# Hypersensitive-induced response protein 2 (HIR2), Arabidopsis thaliana

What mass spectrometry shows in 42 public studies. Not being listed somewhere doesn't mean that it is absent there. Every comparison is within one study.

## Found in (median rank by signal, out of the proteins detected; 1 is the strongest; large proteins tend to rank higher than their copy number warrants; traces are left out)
cell suspension culture [#520 of 4800 (1 study)]
dry seed [#560 of 2800 (1 study)]
leaf trichomes [#330 of 940 (1 study)]
cultured cells [#680 of 3500 (3 studies, 540 to 2100)]
seed [#1100 of 7800 (1 study)]
leaf epidermis [#1300 of 3700 (1 study)]
leaf [#1300 of 3100 (5 studies, 750 to 1800)]
embryo [#1000 of 1900 (1 study)]
seedling [#2200 of 4900 (4 studies, 1200 to 2900)]
shoot [#2200 of 5200 (4 studies, 690 to 3000)]
leaf epidermis (Arabidopsis thaliana with Fusarium graminearum) [#1900 of 3600 (1 study)]
whole plant [#2500 of 5600 (4 studies, 1400 to 3400)]
root [#2700 of 6600 (3 studies, 1800 to 3300)]
rosette [#2600 of 4600 (2 studies, 2300 to 2900)]

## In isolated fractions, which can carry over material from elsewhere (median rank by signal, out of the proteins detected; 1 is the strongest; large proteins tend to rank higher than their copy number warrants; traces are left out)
cultured cells, clathrin-coated vesicles [#120 of 3400 (1 study)]
leaf, lipid droplets [#35 of 140 (1 study)]
leaf, membranes [#460 of 2600 (1 study)]
inflorescence, nuclei-enriched extract [#520 of 3200 (1 study)]
leaf nuclei, nuclear extract [#430 of 1600 (1 study)]
leaf, cell wall [#550 of 2300 (1 study)]
seed, polysomes [#1300 of 6400 (1 study)]
root, plasma membrane [#1200 of 4800 (1 study)]

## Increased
iron deficiency vs control [rosette leaves of hydroponically grown Arabidopsis thaliana Col-0 plants]: 4.6x (n=4)
simultaneous copper and iron deficiency vs control [rosette leaves of hydroponically grown Arabidopsis thaliana Col-0 plants]: 3.8x (n=4)
amiNAA10 knockdown vs wild type [leaves of Arabidopsis thaliana]: 1.8x (n=3)
pNHP1 line vs wild type [leaves of 28-day-old Arabidopsis thaliana plants]: 2.5x (n=3)
pNHP2 line vs wild type [leaves of 28-day-old Arabidopsis thaliana plants]: 2.7x (n=3)
Cvi-0 vs Col-0, imbibed seeds, monosomal fraction [seeds of Arabidopsis thaliana accession Cvi-0 vs seeds of Arabidopsis thaliana accession Col-0]: 7.1x (n=3)
Cvi-0 vs Col-0, imbibed seeds, polysomal fraction [seeds of Arabidopsis thaliana accession Cvi-0 vs seeds of Arabidopsis thaliana accession Col-0]: 4.2x (n=3)
snap33-1 mutant vs wild type [12-day-old Arabidopsis thaliana seedlings]: 2.2x (n=3)
var1-1 mutant vs wild type, under cold stress at 12 °C [whole Arabidopsis thaliana plants]: quantified only in var1 cold (n=3)
carbon starvation vs control with carbon [Arabidopsis thaliana Col-0 plants]: 12x (n=4)
nitrogen starvation vs control with nitrogen [Arabidopsis thaliana Col-0 plants]: 1.5x (n=4)
nitrogen starvation vs control with nitrogen, in atg5 knockout [Arabidopsis thaliana plants]: 4.2x (n=4)
nitrogen starvation vs control with nitrogen, in atg7 knockout [Arabidopsis thaliana plants]: 1.6x (n=4)
nitrogen starvation vs control with nitrogen, in atg8 nine-gene mutant [Arabidopsis thaliana plants]: 2.2x (n=4)

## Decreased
phosphate vs phosphate-starved [Arabidopsis thaliana suspension cell cultures]: 1.8x (n=4)
phosphate vs phosphite [Arabidopsis thaliana suspension cell cultures]: 1.6x (n=4)
72 h white light vs 0 h (etiolated) [whole seedlings of Arabidopsis thaliana Col-0 grown 3 days in the dark]: 10x (n=3)
lincomycin vs untreated, in gun1-102 mutant [6-day-old Arabidopsis thaliana gun1-102 mutant seedlings]: quantified only in gun1 control (n=3)

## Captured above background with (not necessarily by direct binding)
TurboID-YFP-LTI6b pull-down vs no-bait background control, in cesa3je5 [streptavidin pull-downs from 5-day-old Arabidopsis thaliana whole seedlings]: quantified only in je5 LTI6b bait (n=3)
NRL5-miniTurbo pull-down vs promoter-only YFP-miniTurbo, both on control plates [miniTurbo proximity-labelling pull-downs from Arabidopsis thaliana seedlings]: 2.9x (n=6)
NRL5 P335L-miniTurbo pull-down vs promoter-only YFP-miniTurbo, both on control plates [miniTurbo proximity-labelling pull-downs from Arabidopsis thaliana seedlings]: 3.3x (n=6)